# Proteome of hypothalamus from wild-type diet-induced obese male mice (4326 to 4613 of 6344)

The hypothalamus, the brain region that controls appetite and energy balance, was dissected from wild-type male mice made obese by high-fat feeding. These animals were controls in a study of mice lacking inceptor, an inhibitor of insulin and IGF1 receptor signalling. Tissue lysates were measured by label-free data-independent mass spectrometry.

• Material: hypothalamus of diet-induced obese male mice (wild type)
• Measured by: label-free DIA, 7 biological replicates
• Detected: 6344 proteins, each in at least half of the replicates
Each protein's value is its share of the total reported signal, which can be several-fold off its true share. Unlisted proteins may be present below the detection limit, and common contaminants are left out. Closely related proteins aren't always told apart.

4326. Chn2 – Isoform of Q80XD1, Chimaerin [Q3V2R3] | 15 ppm
4327. Ccm2 – Cerebral cavernous malformations protein 2 homolog [Q8K2Y9] | 15 ppm, found in 6 of 7
4328. Ppp1r8 – Nuclear inhibitor of protein phosphatase 1 [Q8R3G1] | 15 ppm, found in 6 of 7
4329. Kng1 – Kininogen-1 [O08677] | 15 ppm
4330. C3 – Complement C3 [P01027] | 15 ppm
4331. Noct – Nocturnin [O35710] | 15 ppm
4332. Galnt17 – Polypeptide N-acetylgalactosaminyltransferase 17 [Q7TT15] | 15 ppm
4333. Mob1b – MOB kinase activator 1B [Q8BPB0] | 15 ppm
4334. Fzd2 – Frizzled-2 [Q9JIP6] | 15 ppm, found in 6 of 7
4335. Trmt10a – Isoform of Q8C1Z8, RNA (guanine-9-)-methyltransferase domain-containing protein 2 [A0A0R4J205] | 15 ppm, found in 6 of 7
4336. Anpep – Aminopeptidase N [P97449] | 15 ppm
4337. Hnrnph2 – Heterogeneous nuclear ribonucleoprotein H2 [P70333] | 15 ppm
4338. Nlgn1 – Neuroligin-1 [Q99K10] | 15 ppm
4339. Riox1 – Ribosomal oxygenase 1 [Q9JJF3] | 15 ppm, found in 6 of 7
4340. Epb41 – Protein 4.1 [P48193] | 15 ppm
4341. Usp31 – USP domain-containing protein [E9Q6Y8] | 15 ppm
4342. Parvb – Beta-parvin [Q9ES46] | 15 ppm
4343. Aifm3 – Apoptosis-inducing factor 3 [Q3TY86] | 15 ppm
4344. Scrn2 – Secernin-2 [Q8VCA8] | 15 ppm
4345. Clstn3 – Calsyntenin-3 [Q99JH7] | 15 ppm
4346. Fez1 – Fasciculation and elongation protein zeta-1 [Q8K0X8] | 15 ppm
4347. RO60 – RNA-binding protein Ro60 [O08848] | 15 ppm
4348. Lmtk2 – Serine/threonine-protein kinase LMTK2 [Q3TYD6] | 15 ppm
4349. Ferry3 – FERRY endosomal RAB5 effector complex subunit 3 [Q91YN0] | 15 ppm, found in 6 of 7
4350. Wdr6 – tRNA (34-2'-O)-methyltransferase regulator WDR6 [Q99ME2] | 15 ppm, found in 6 of 7
4351. Garem1 – GRB2-associated and regulator of MAPK protein [Q3UFT3] | 15 ppm
4352. Dgcr2 – Integral membrane protein DGCR2/IDD [P98154] | 15 ppm, found in 6 of 7
4353. Cbln1 – Cerebellin-1 [Q9R171] | 15 ppm
4354. Ogfod1 – Prolyl 3-hydroxylase OGFOD1 [Q3U0K8] | 15 ppm
4355. Trappc13 – Trafficking protein particle complex subunit 13 [Q3TIR1] | 15 ppm
4356. Chchd4 – Mitochondrial intermembrane space import and assembly protein 40 [Q8VEA4] | 15 ppm
4357. Otud4 – OTU domain-containing protein 4 [B2RRE7] | 15 ppm, found in 6 of 7
4358. Ago1 – Protein argonaute-1 [Q8CJG1] | 15 ppm
4359. Stard3nl – STARD3 N-terminal-like protein [Q9DCI3] | 15 ppm, found in 6 of 7
4360. Zc3h14 – Zinc finger CCCH domain-containing protein 14 [Q8BJ05] | 15 ppm
4361. Vti1b – Isoform of O88384, t-SNARE coiled-coil homology domain-containing protein [Q91XH6] | 15 ppm
4362. Slc15a2 – Solute carrier family 15 member 2 [Q9ES07] | 15 ppm
4363. Naa25 – N-alpha-acetyltransferase 25, NatB auxiliary subunit [Q8BWZ3] | 15 ppm
4364. Poldip3 – Polymerase delta-interacting protein 3 [Q8BG81] | 15 ppm
4365. Fgfr1 – Fibroblast growth factor receptor 1 [P16092] | 15 ppm, found in 6 of 7
4366. Brox – BRO1 domain-containing protein BROX [Q8K2Q7] | 15 ppm
4367. Rsl1d1 – Ribosomal L1 domain-containing protein 1 [Q8BVY0] | 15 ppm
4368. Serpinb9 – SERPIN domain-containing protein [O08797] | 15 ppm
4369. Ddx46 – Probable ATP-dependent RNA helicase DDX46 [Q569Z5] | 15 ppm
4370. Csk – Tyrosine-protein kinase CSK [P41241] | 15 ppm
4371. Vezf1 – Isoform of Q5SXC4, Vascular endothelial zinc finger 1 [Q5SXC4] | 15 ppm
4372. Bysl – Bystin [O54825] | 15 ppm, found in 6 of 7
4373. Ntan1 – Isoform of Q64311, Protein N-terminal asparagine amidohydrolase [D3YZ99] | 15 ppm, found in 6 of 7
4374. Syvn1 – E3 ubiquitin-protein ligase synoviolin [Q9DBY1] | 15 ppm, found in 6 of 7
4375. Wdr43 – WD repeat-containing protein 43 [Q6ZQL4] | 15 ppm
4376. Ring1 – E3 ubiquitin-protein ligase RING1 [O35730] | 15 ppm
4377. Ahnak – PDZ domain-containing protein [E9Q616] | 15 ppm
4378. Arhgef10l – Rho guanine nucleotide exchange factor 10-like protein [A2AWP8] | 15 ppm
4379. Exosc7 – Exosome complex exonuclease RRP42 [Q9D0M0] | 15 ppm
4380. Ap1s1 – AP-1 complex subunit sigma-1A [P61967] | 15 ppm, found in 6 of 7
4381. Clic1 – Chloride intracellular channel protein 1 [Q9Z1Q5] | 15 ppm
4382. Sap30l – Histone deacetylase complex subunit SAP30L [Q5SQF8] | 15 ppm, found in 6 of 7
4383. Ahsg – Alpha-2-HS-glycoprotein [P29699] | 15 ppm, found in 6 of 7
4384. Cdr2l – Cerebellar degeneration-related protein 2-like [A2A6T1] | 15 ppm
4385. Tmem68 – DGAT1/2-independent enzyme synthesizing storage lipids [Q9D850] | 15 ppm
4386. Frs3 – Fibroblast growth factor receptor substrate 3 [Q91WJ0] | 15 ppm
4387. Psd – PH and SEC7 domain-containing protein 1 [Q5DTT2] | 14 ppm
4388. Abcd2 – ATP-binding cassette sub-family D member 2 [Q61285] | 14 ppm
4389. Tom1l1 – TOM1-like protein 1 [Q923U0] | 14 ppm
4390. Sec61a2 – Protein transport protein Sec61 subunit alpha isoform 2 [Q9JLR1] | 14 ppm
4391. Pnliprp1 – Inactive pancreatic lipase-related protein 1 [Q5BKQ4] | 14 ppm, found in 4 of 7
4392. Bms1 – Bms1-type G domain-containing protein [Q6PGF5] | 14 ppm, found in 6 of 7
4393. Gnpat – Dihydroxyacetone phosphate acyltransferase [P98192] | 14 ppm
4394. Serpini1 – Neuroserpin [O35684] | 14 ppm, found in 6 of 7
4395. Arhgef6 – Rho guanine nucleotide exchange factor 6 [Q8K4I3] | 14 ppm
4396. Nolc1 – Nucleolar and coiled-body phosphoprotein 1 [E9Q5C9] | 14 ppm
4397. Mfsd6 – Isoform of Q8CBH5, MFS_1_like domain-containing protein [F6U3S2] | 14 ppm
4398. Slc25a36 – Solute carrier family 25 member 36 [Q922G0] | 14 ppm, found in 6 of 7
4399. Nup37 – Nucleoporin Nup37 [Q9CWU9] | 14 ppm
4400. Jakmip1 – Janus kinase and microtubule-interacting protein 1 [Q8BVL9] | 14 ppm
4401. Smarcb1 – SWI/SNF-related matrix-associated actin-dependent regulator of chromatin subfamily B member 1 [Q9Z0H3] | 14 ppm
4402. Agtpbp1 – Cytosolic carboxypeptidase 1 [Q641K1] | 14 ppm
4403. Fhip2a – FHF complex subunit HOOK interacting protein 2A [Q8CDM8] | 14 ppm
4404. Ppih – Peptidyl-prolyl cis-trans isomerase H [Q9D868] | 14 ppm
4405. Irak4 – Interleukin-1 receptor-associated kinase 4 [Q8R4K2] | 14 ppm, found in 4 of 7
4406. Supt6h – Transcription elongation factor SPT6 [Q62383] | 14 ppm
4407. Cacnb3 – Voltage-dependent L-type calcium channel subunit beta-3 [P54285] | 14 ppm
4408. Scpep1 – Retinoid-inducible serine carboxypeptidase [Q920A5] | 14 ppm
4409. Edc3 – Enhancer of mRNA-decapping protein 3 [Q8K2D3] | 14 ppm, found in 6 of 7
4410. Grsf1 – G-rich sequence factor 1 [Q8C5Q4] | 14 ppm, found in 6 of 7
4411. Lzic – Protein LZIC [Q8K3C3] | 14 ppm
4412. Adh1 – Alcohol dehydrogenase 1 [P00329] | 14 ppm
4413. Cdc42ep4 – Cdc42 effector protein 4 [Q9JM96] | 14 ppm
4414. Stx7 – Isoform of O70439, t-SNARE coiled-coil homology domain-containing protein [Q8BH40] | 14 ppm
4415. Jpt2 – Jupiter microtubule associated homolog 2 [Q6PGH2] | 14 ppm
4416. Fmo1 – Flavin-containing monooxygenase 1 [P50285] | 14 ppm
4417. Astn2 – Astrotactin-2 [Q80Z10] | 14 ppm
4418. Rwdd1 – RWD domain-containing protein 1 [Q9CQK7] | 14 ppm
4419. H2bc18 – Histone H2B type 2-B [Q64525] | 14 ppm, found in 4 of 7
4420. ENSMUSG00000116563 – Predicted gene, 56451 [A0A338P6I9] | 14 ppm, found in 6 of 7
4421. Ubap2 – Ubiquitin-associated protein 2 [Q91VX2] | 14 ppm
4422. Sord – Sorbitol dehydrogenase [Q64442] | 14 ppm
4423. Vps13d – Isoform of B1ART2, UBA domain-containing protein [B1ART1] | 14 ppm
4424. MGI:1916649 – Uncharacterized protein C1orf21 homolog [Q8K207] | 14 ppm, found in 4 of 7
4425. Itgb1 – Integrin beta-1 [P09055] | 14 ppm
4426. Ugt1a1 – UDP-glucuronosyltransferase 1A1 [Q63886] | 14 ppm, found in 5 of 7
4427. Rtn4rl1 – Reticulon-4 receptor-like 1 [Q8K0S5] | 14 ppm, found in 6 of 7
4428. Abcb10 – ATP-binding cassette sub-family B member 10, mitochondrial [Q9JI39] | 14 ppm
4429. C2cd5 – C2 domain-containing protein 5 [Q7TPS5] | 14 ppm, found in 6 of 7
4430. Cox20 – Cytochrome c oxidase assembly protein COX20, mitochondrial [Q9D7J4] | 14 ppm
4431. Wac – WW domain-containing adapter protein with coiled-coil [Q924H7] | 14 ppm
4432. Tmcc2 – Transmembrane and coiled-coil domains protein 2 [Q80W04] | 14 ppm
4433. Naa35 – N-alpha-acetyltransferase 35, NatC auxiliary subunit [Q6PHQ8] | 14 ppm
4434. Tcof1 – Treacle protein [O08784] | 14 ppm
4435. Cacna1b – Voltage-dependent N-type calcium channel subunit alpha-1B [O55017] | 14 ppm, found in 6 of 7
4436. Serpina1e – Alpha-1-antitrypsin 1-5 [Q00898] | 14 ppm, found in 4 of 7
4437. Itpr2 – Inositol 1,4,5-trisphosphate-gated calcium channel ITPR2 [Q9Z329] | 14 ppm
4438. Myorg – Myogenesis-regulating glycosidase [Q69ZQ1] | 14 ppm, found in 6 of 7
4439. Bckdhb – 2-oxoisovalerate dehydrogenase subunit beta, mitochondrial [Q6P3A8] | 14 ppm
4440. Hbs1l – HBS1-like protein [Q69ZS7] | 14 ppm
4441. Jakmip2 – Janus kinase and microtubule-interacting protein 2 [D3YXK0] | 14 ppm
4442. Terf2ip – Telomeric repeat-binding factor 2-interacting protein 1 [Q91VL8] | 14 ppm
4443. Rps6ka1 – Ribosomal protein S6 kinase alpha-1 [P18653] | 14 ppm
4444. Fam98a – Protein FAM98A [Q3TJZ6] | 14 ppm
4445. Timm21 – Mitochondrial import inner membrane translocase subunit Tim21 [Q8CCM6] | 14 ppm, found in 6 of 7
4446. Bltp1 – Bridge-like lipid transfer protein family member 1 [A2AAE1] | 14 ppm
4447. Nup43 – Nucleoporin Nup43 [P59235] | 14 ppm
4448. Uap1 – UDP-N-acetylhexosamine pyrophosphorylase [Q91YN5] | 14 ppm
4449. MGI:1920042 – Uncharacterized protein C2orf72 homolog [Q9CYS6] | 14 ppm, found in 6 of 7
4450. Lias – Lipoyl synthase, mitochondrial [Q99M04] | 14 ppm, found in 6 of 7
4451. Lrrfip2 – Isoform of Q91WK0, Leucine-rich repeat flightless-interacting protein 2 [A0A668KLE1] | 14 ppm
4452. Ube3b – Ubiquitin-protein ligase E3B [Q9ES34] | 14 ppm
4453. Znf428 – Zinc finger protein 428 [Q8C1M2] | 14 ppm, found in 6 of 7
4454. Mtmr6 – Phosphatidylinositol-3,5-bisphosphate 3-phosphatase MTMR6 [Q8VE11] | 14 ppm
4455. Rab33a – Ras-related protein Rab-33A [P97950] | 14 ppm, found in 6 of 7
4456. Mrpl14 – Large ribosomal subunit protein uL14m [Q9D1I6] | 14 ppm
4457. Lima1 – LIM domain and actin-binding protein 1 [Q9ERG0] | 14 ppm
4458. Dock1 – Dedicator of cytokinesis protein 1 [Q8BUR4] | 14 ppm
4459. Glrx2 – Glutaredoxin-2, mitochondrial [Q923X4] | 14 ppm
4460. Gab2 – GRB2-associated-binding protein 2 [Q9Z1S8] | 14 ppm
4461. B2m – Beta-2-microglobulin [P01887] | 14 ppm, found in 6 of 7
4462. Rsph1 – Radial spoke head 1 homolog [Q8VIG3] | 14 ppm, found in 6 of 7
4463. Xrcc5 – X-ray repair cross-complementing protein 5 [P27641] | 14 ppm, found in 6 of 7
4464. Tex264 – Testis-expressed protein 264 homolog [E9Q137] | 14 ppm
4465. Kank2 – KN motif and ankyrin repeat domain-containing protein 2 [Q8BX02] | 14 ppm
4466. Dnajc2 – DnaJ homolog subfamily C member 2 [P54103] | 14 ppm
4467. Lpar1 – Lysophosphatidic acid receptor 1 [P61793] | 14 ppm, found in 6 of 7
4468. Slc25a13 – Electrogenic aspartate/glutamate antiporter SLC25A13, mitochondrial [Q9QXX4] | 14 ppm
4469. Ppfia2 – Liprin-alpha-2 [Q8BSS9] | 14 ppm
4470. Adcy5 – Adenylate cyclase type 5 [P84309] | 14 ppm
4471. F3 – Tissue factor [P20352] | 14 ppm
4472. Unc5a – Netrin receptor UNC5A [Q8K1S4] | 14 ppm, found in 6 of 7
4473. Nqo1 – NAD(P)H dehydrogenase [quinone] 1 [Q64669] | 14 ppm
4474. Josd2 – Josephin-2 [Q9CR30] | 14 ppm, found in 6 of 7
4475. Coq8b – Atypical kinase COQ8B, mitochondrial [Q566J8] | 14 ppm, found in 6 of 7
4476. Nup210 – Nuclear pore membrane glycoprotein 210 [Q9QY81] | 14 ppm
4477. Lipt2 – Octanoyl-[acyl-carrier-protein]:protein N-octanoyltransferase LIPT2, mitochondrial [Q9D009] | 14 ppm, found in 6 of 7
4478. Entpd6 – Ectonucleoside triphosphate diphosphohydrolase 6 [Q3U0P5] | 14 ppm
4479. Sympk – Symplekin [Q80X82] | 14 ppm
4480. Mrps9 – Small ribosomal subunit protein uS9m [Q9D7N3] | 14 ppm
4481. Wwp2 – NEDD4-like E3 ubiquitin-protein ligase WWP2 [Q9DBH0] | 14 ppm, found in 6 of 7
4482. Man1a1 – Mannosyl-oligosaccharide 1,2-alpha-mannosidase IA [P45700] | 14 ppm
4483. Mybbp1a – Myb-binding protein 1A [Q7TPV4] | 14 ppm
4484. Sod3 – Extracellular superoxide dismutase [Cu-Zn] [O09164] | 14 ppm
4485. Pipox – Peroxisomal sarcosine oxidase [Q9D826] | 14 ppm
4486. Robo1 – Roundabout homolog 1 [O89026] | 14 ppm
4487. Pcdhac2 – Protocadherin alpha C2 [Q91Y09] | 14 ppm
4488. Rdh13 – Retinol dehydrogenase 13 [Q8CEE7] | 14 ppm
4489. Rbm15 – RNA-binding protein 15 [Q0VBL3] | 14 ppm, found in 6 of 7
4490. Pgap4 – GPI-N-acetylgalactosamine transferase PGAP4 [Q91YV9] | 14 ppm, found in 6 of 7
4491. Parp12 – Protein mono-ADP-ribosyltransferase PARP12 [Q8BZ20] | 14 ppm, found in 4 of 7
4492. Cacng3 – Voltage-dependent calcium channel gamma-3 subunit [Q9JJV5] | 14 ppm
4493. Atp11c – Phospholipid-transporting ATPase 11C [Q9QZW0] | 14 ppm
4494. Abhd17a – Alpha/beta hydrolase domain-containing protein 17A [Q99JW1] | 14 ppm, found in 6 of 7
4495. Cd2bp2 – CD2 antigen cytoplasmic tail-binding protein 2 [Q9CWK3] | 14 ppm, found in 6 of 7
4496. Cbfb – Core-binding factor subunit beta [Q08024] | 14 ppm
4497. Mrpl9 – Large ribosomal subunit protein bL9m [Q99N94] | 14 ppm
4498. Pcna – Proliferating cell nuclear antigen [P17918] | 14 ppm, found in 6 of 7
4499. Ntpcr – Cancer-related nucleoside-triphosphatase homolog [Q9CQA9] | 14 ppm
4500. Rlbp1 – Retinaldehyde-binding protein 1 [Q9Z275] | 14 ppm, found in 6 of 7
4501. Tmem135 – Transmembrane protein 135 [Q9CYV5] | 14 ppm, found in 5 of 7
4502. Reep5 – Isoform of Q60870, Receptor expression-enhancing protein [G3X8R0] | 14 ppm
4503. Saraf – Store-operated calcium entry-associated regulatory factor [Q8R3Q0] | 14 ppm
4504. Tmem259 – Membralin [Q8CIV2] | 14 ppm, found in 6 of 7
4505. Uox – Uricase [P25688] | 14 ppm, found in 6 of 7
4506. Dlk1 – Protein delta homolog 1 [Q09163] | 14 ppm, found in 6 of 7
4507. Pklr – Isoform of P53657, Pyruvate kinase [E9Q509] | 14 ppm
4508. Ift122 – Intraflagellar transport protein 122 homolog [Q6NWV3] | 14 ppm, found in 6 of 7
4509. Ankrd34a – ANK_REP_REGION domain-containing protein [B2RW11] | 14 ppm
4510. Grk6 – G protein-coupled receptor kinase 6 [O70293] | 14 ppm, found in 6 of 7
4511. Lgals3bp – Galectin-3-binding protein [Q07797] | 14 ppm, found in 6 of 7
4512. Purg – Purine-rich element-binding protein gamma [Q8R4E6] | 14 ppm
4513. Ptgr2 – Prostaglandin reductase 2 [Q8VDQ1] | 14 ppm
4514. Hrg – Histidine-rich glycoprotein [Q9ESB3] | 14 ppm, found in 6 of 7
4515. Mrpl16 – Large ribosomal subunit protein uL16m [Q99N93] | 14 ppm
4516. Dhx57 – Putative ATP-dependent RNA helicase DHX57 [Q6P5D3] | 14 ppm, found in 6 of 7
4517. Mul1 – Mitochondrial ubiquitin ligase activator of NFKB 1 [Q8VCM5] | 14 ppm
4518. Sema4d – Semaphorin-4D [O09126] | 14 ppm
4519. Pikfyve – 1-phosphatidylinositol 3-phosphate 5-kinase [Q9Z1T6] | 14 ppm
4520. Ero1a – ERO1-like protein alpha [Q8R180] | 13 ppm
4521. Tmem87a – Transmembrane protein 87A [Q8BXN9] | 13 ppm
4522. F5 – Coagulation factor V [O88783] | 13 ppm, found in 6 of 7
4523. Ugt8 – 2-hydroxyacylsphingosine 1-beta-galactosyltransferase [Q64676] | 13 ppm, found in 6 of 7
4524. Raf1 – RAF proto-oncogene serine/threonine-protein kinase [Q99N57] | 13 ppm
4525. Vkorc1l1 – Vitamin K epoxide reductase complex subunit 1-like protein 1 [Q6TEK5] | 13 ppm, found in 6 of 7
4526. Fbxo41 – F-box only protein 41 [Q6NS60] | 13 ppm
4527. Limd2 – LIM domain-containing protein 2 [Q8BGB5] | 13 ppm
4528. Ptrh2 – Peptidyl-tRNA hydrolase 2, mitochondrial [Q8R2Y8] | 13 ppm
4529. Rmnd5a – E3 ubiquitin-protein ligase RMND5A [Q80YQ8] | 13 ppm
4530. Sorcs3 – VPS10 domain-containing receptor SorCS3 [Q8VI51] | 13 ppm
4531. Borcs7 – BLOC-1-related complex subunit 7 [Q9CRC6] | 13 ppm, found in 6 of 7
4532. Rp2 – Protein XRP2 [Q9EPK2] | 13 ppm
4533. Clcn3 – Isoform of P51791, Chloride channel protein [Q8K4W8] | 13 ppm
4534. Pex19 – Peroxisomal biogenesis factor 19 [Q8VCI5] | 13 ppm
4535. Eloa – Elongin-A [Q8CB77] | 13 ppm
4536. Amacr – Alpha-methylacyl-CoA racemase [O09174] | 13 ppm
4537. Frmpd3 – FERM and PDZ domain-containing 3 [A0A140LIW3] | 13 ppm
4538. Col6a6 – Collagen alpha-6(VI) chain [Q8C6K9] | 13 ppm, found in 4 of 7
4539. Adhfe1 – Hydroxyacid-oxoacid transhydrogenase, mitochondrial [Q8R0N6] | 13 ppm
4540. Trpv2 – Transient receptor potential cation channel subfamily V member 2 [Q9WTR1] | 13 ppm
4541. Sfxn4 – Sideroflexin-4 [Q925N1] | 13 ppm
4542. Elmo2 – Engulfment and cell motility protein 2 [Q8BHL5] | 13 ppm
4543. Fam91a1 – Protein FAM91A1 [Q3UVG3] | 13 ppm
4544. Col6a2 – Collagen alpha-2(VI) chain [Q02788] | 13 ppm, found in 4 of 7
4545. Sin3a – Paired amphipathic helix protein Sin3a [Q60520] | 13 ppm
4546. Ighg2c – Isoform of F6TQW2, Immunoglobulin heavy constant gamma 2C [A0A0A6YY53] | 13 ppm
4547. Atg9a – Autophagy-related protein 9A [Q68FE2] | 13 ppm, found in 6 of 7
4548. Otulin – Ubiquitin thioesterase otulin [Q3UCV8] | 13 ppm, found in 6 of 7
4549. Rufy2 – RUN and FYVE domain-containing protein 2 [Q8R4C2] | 13 ppm, found in 6 of 7
4550. Fxr2 – Isoform of Q9WVR4, Fragile X mental retardation syndrome-related protein 2 [Q6P5B5] | 13 ppm, found in 6 of 7
4551. Taf15 – TAF15 RNA polymerase II, TATA box binding protein (TBP)-associated factor [Q8BQ46] | 13 ppm
4552. Arid1a – AT-rich interactive domain-containing protein 1A [A2BH40] | 13 ppm
4553. Grk3 – G protein-coupled receptor kinase 3 [Q3UYH7] | 13 ppm
4554. Pomc – Pro-opiomelanocortin [P01193] | 13 ppm, found in 6 of 7
4555. Appl2 – DCC-interacting protein 13-beta [Q8K3G9] | 13 ppm, found in 6 of 7
4556. Gskip – GSK3B-interacting protein [Q8BGR8] | 13 ppm, found in 6 of 7
4557. Thsd7a – Thrombospondin type-1 domain-containing protein 7A [Q69ZU6] | 13 ppm
4558. Dcaf6 – DDB1- and CUL4-associated factor 6 [Q9DC22] | 13 ppm, found in 6 of 7
4559. Kctd12b – BTB domain-containing protein [Q8C7J6] | 13 ppm, found in 6 of 7
4560. Scd1 – Acyl-CoA desaturase 1 [P13516] | 13 ppm
4561. Gucy1a1 – Guanylate cyclase soluble subunit alpha-1 [Q9ERL9] | 13 ppm
4562. Ehhadh – Peroxisomal bifunctional enzyme [Q9DBM2] | 13 ppm
4563. Sra1 – Steroid receptor RNA activator 1 [Q80VJ2] | 13 ppm, found in 6 of 7
4564. Ncor2 – Nuclear receptor corepressor 2 [Q9WU42] | 13 ppm
4565. Glyr1 – Cytokine-like nuclear factor N-PAC [Q922P9] | 13 ppm
4566. Rbm17 – Splicing factor 45 [Q8JZX4] | 13 ppm
4567. Sash1 – SAM and SH3 domain-containing protein 1 [P59808] | 13 ppm
4568. Smpdl3b – Acid sphingomyelinase-like phosphodiesterase 3b [P58242] | 13 ppm
4569. Smg5 – Nonsense-mediated mRNA decay factor SMG5 [Q6ZPY2] | 13 ppm
4570. Dap – Death-associated protein 1 [Q91XC8] | 13 ppm, found in 6 of 7
4571. Spta1 – Spectrin alpha chain, erythrocytic 1 [P08032] | 13 ppm
4572. Hdac5 – Isoform of Q9Z2V6, Histone deacetylase [B7ZDF5] | 13 ppm
4573. Ppp4r3a – Serine/threonine-protein phosphatase 4 regulatory subunit 3A [Q6P2K6] | 13 ppm, found in 6 of 7
4574. Znrf2 – E3 ubiquitin-protein ligase ZNRF2 [Q71FD5] | 13 ppm
4575. Psme4 – Proteasome activator complex subunit 4 [Q5SSW2] | 13 ppm
4576. Skic2 – Superkiller complex protein 2 [Q6NZR5] | 13 ppm
4577. Serpinf2 – Alpha-2-antiplasmin [Q61247] | 13 ppm
4578. Ago3 – Protein argonaute-3 [Q8CJF9] | 13 ppm
4579. Pik3c2a – Phosphatidylinositol 4-phosphate 3-kinase C2 domain-containing subunit alpha [Q61194] | 13 ppm
4580. Col4a2 – Collagen alpha-2(IV) chain [P08122] | 13 ppm, found in 6 of 7
4581. Txlna – Alpha-taxilin [Q6PAM1] | 13 ppm
4582. Mtmr10 – Myotubularin-related protein 10 [Q7TPM9] | 13 ppm
4583. Fmr1 – Fragile X messenger ribonucleoprotein 1 [P35922] | 13 ppm
4584. Fhip1b – FHF complex subunit HOOK-interacting protein 1B [Q3U2I3] | 13 ppm
4585. Wdr33 – pre-mRNA 3' end processing protein WDR33 [Q8K4P0] | 13 ppm
4586. Nat8f5 – Probable N-acetyltransferase family 8 member 5 [Q9QXS8] | 13 ppm, found in 4 of 7
4587. N4bp1 – NEDD4-binding protein 1 [Q6A037] | 13 ppm
4588. Zwint – Outer kinetochore KNL1 complex subunit ZWINT [Q9CQU5] | 13 ppm
4589. Clip3 – CAP-Gly domain-containing linker protein 3 [B9EHT4] | 13 ppm
4590. Osbpl10 – Oxysterol-binding protein-related protein 10 [S4R1M9] | 13 ppm
4591. Rbm10 – RNA-binding protein 10 [Q99KG3] | 13 ppm
4592. Osbpl11 – Oxysterol-binding protein-related protein 11 [Q8CI95] | 13 ppm
4593. Frmd8 – FERM domain-containing protein 8 [Q3UFK8] | 13 ppm
4594. Pcm1 – Pericentriolar material 1 protein [Q9R0L6] | 13 ppm, found in 6 of 7
4595. Heca – Headcase domain-containing protein [Q3V1N5] | 13 ppm, found in 6 of 7
4596. Spryd3 – B30.2/SPRY domain-containing protein [E9Q9B3] | 13 ppm
4597. Uqcc4 – Ubiquinol-cytochrome c reductase complex assembly factor 4 [Q6RUT7] | 13 ppm, found in 6 of 7
4598. Hcls1 – Hematopoietic lineage cell-specific protein [P49710] | 13 ppm
4599. Aldh16a1 – Aldehyde dehydrogenase family 16 member A1 [Q571I9] | 13 ppm, found in 6 of 7
4600. Entpd5 – Ectonucleoside triphosphate diphosphohydrolase 5 [Q9WUZ9] | 13 ppm
4601. Micall1 – MICAL-like protein 1 [Q8BGT6] | 13 ppm
4602. Lmf1 – Lipase maturation factor 1 [Q3U3R4] | 13 ppm, found in 6 of 7
4603. Nasp – Nuclear autoantigenic sperm protein [Q99MD9] | 13 ppm
4604. Tgm2 – Protein-glutamine gamma-glutamyltransferase 2 [P21981] | 13 ppm
4605. Sephs2 – Selenide, water dikinase 2 [P97364] | 13 ppm, found in 6 of 7
4606. Brap – BRCA1-associated protein [Q99MP8] | 13 ppm, found in 6 of 7
4607. Cux1 – Protein CASP [P70403] | 13 ppm
4608. Unc119 – Protein unc-119 homolog A [Q9Z2R6] | 13 ppm
4609. Iqcb1 – IQ calmodulin-binding motif-containing protein 1 [Q8BP00] | 13 ppm
4610. Mfsd10 – Major facilitator superfamily domain-containing protein 10 [Q9D2V8] | 13 ppm, found in 6 of 7
4611. Fmo5 – Flavin-containing monooxygenase 5 [P97872] | 13 ppm
4612. Smndc1 – Survival of motor neuron-related-splicing factor 30 [Q8BGT7] | 13 ppm
4613. Eml4 – Echinoderm microtubule-associated protein-like 4 [Q3UMY5] | 13 ppm